**Protein CBFA2T2 (Cbfa2t2), Mus musculus [O70374]**

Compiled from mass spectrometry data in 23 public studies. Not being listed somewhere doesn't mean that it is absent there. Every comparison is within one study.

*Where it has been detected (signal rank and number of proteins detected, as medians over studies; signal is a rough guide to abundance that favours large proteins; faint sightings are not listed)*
  fetal liver HSPCs — no. 1700 of 3800 (1 study)
  pancreatic epithelial cells — no. 2700 of 5400 (1 study)
  pluripotent stem cells — no. 3700 of 7000 (1 study)
  mini-oocytes — no. 3700 of 6000 (1 study)
  embryonic stem cells — no. 4200 of 6400 (3 studies, 4100 to 5600)
  embryo head — no. 4500 of 7400 (1 study)
  E0771 cells — no. 4200 of 6000 (1 study)
  embryonic fibroblasts — no. 5100 of 7700 (3 studies, 5100 to 5700)
  MIN6 cells — no. 5600 of 8300 (1 study)
  hepatoma cells — no. 5800 of 8600 (1 study)

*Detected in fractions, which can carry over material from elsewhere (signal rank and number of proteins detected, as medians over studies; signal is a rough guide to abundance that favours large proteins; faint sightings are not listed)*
  embryonic stem cells, chromatin — no. 660 of 7900 (1 study)

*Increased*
  splenic CD23+ B cells from mice, purified and stimulated in vitro; TLR9 ligand added vs none, in wild-type B cells stimulated with anti-IgM and anti-CD40: 1.5× (n=4)
  splenic CD23+ B cells from mice, purified and stimulated in vitro; TLR9 ligand added vs none, in Rock1 knockout B cells stimulated with anti-IgM and anti-CD40: 1.6× (n=4)
  chromatin purified by SPACE from 46C mouse embryonic stem cells; 2i + LIF medium vs serum + LIF medium: 2.7× (n=2)
  46C mouse embryonic stem cells; 2i + LIF medium vs serum + LIF medium: 1.7× (n=2)
  sorted male germ cells from mouse testis; early pachytene vs zygotene spermatocytes: 1.9× (n=3)

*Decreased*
  cytoplasmic fraction of bone marrow cells from INR leukemic mice co-cultured with bone marrow endothelial cells; Compound 27 Elovl1 inhibitor (5 days) vs vehicle: 1.5× (n=3)
  mouse embryonic fibroblasts with wild-type eIF2α (S/S); 200 nM halofuginone (5 h) vs untreated, in eIF2α S/S cells: 1.4× (n=2)
  mouse EPP2 pancreatic cancer cells with doxycycline-induced Cas9; Elp3 knockout vs control, both with 50 nM rapamycin: 1.6× (n=5)

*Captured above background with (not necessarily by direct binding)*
  DNA pull-downs from nuclear extracts of mouse 38B9 pre-B lymphoma cells; wild-type Emu enhancer bait vs Emu enhancer with reversed CORE sequence bait: 2.8× (n=6)
  streptavidin pull-downs from mouse embryonic stem cells expressing a p300 proximity-labelling fusion; biotin-labelled p300 proximity pull-down vs no-biotin control: quantified only in Plus biotin (n=6)

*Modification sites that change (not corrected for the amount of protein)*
  S255 phosphorylation (O70374): mouse Ba/F3 pro-B cells expressing JAK2 V617F; Ybx1 shRNA knockdown vs non-targeting shRNA: quantified only in Ybx1 knockdown (n=4)
  S400 phosphorylation (O70374): mouse Ba/F3 pro-B cells expressing JAK2; EPO vs untreated, wild-type JAK2: quantified only in WT untreated (n=4)